Mettl27 Methyltransferase like 27, Rattus norvegicus [D4AED6]

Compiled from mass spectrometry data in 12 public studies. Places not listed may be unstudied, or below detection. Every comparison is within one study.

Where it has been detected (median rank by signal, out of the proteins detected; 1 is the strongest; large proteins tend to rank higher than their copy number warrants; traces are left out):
* PC12 cells	no. 140 of 3900 (1 study)
* frontal cortex	no. 2700 of 6700 (1 study)
* liver	no. 2400 of 4100 (3 studies, 1700 to 2600)
* heart left ventricle	no. 2300 of 3400 (1 study)
* INS-1 cells	no. 2800 of 5000 (1 study)
* NR8383 cells	no. 3600 of 6000 (1 study)
* hippocampus	no. 4600 of 8500 (2 studies, 4200 to 5000)
* INS-1E cells	no. 5700 of 10000 (1 study)
* neurointermediate lobe of pituitary	no. 4800 of 7000 (1 study)

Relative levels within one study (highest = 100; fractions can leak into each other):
* fractions of INS-1E cells: cytoplasm 100, whole 35

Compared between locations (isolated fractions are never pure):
* Rattus norvegicus INS-1E cells | cytoplasm vs total lysate | 2.2-fold higher (n=3)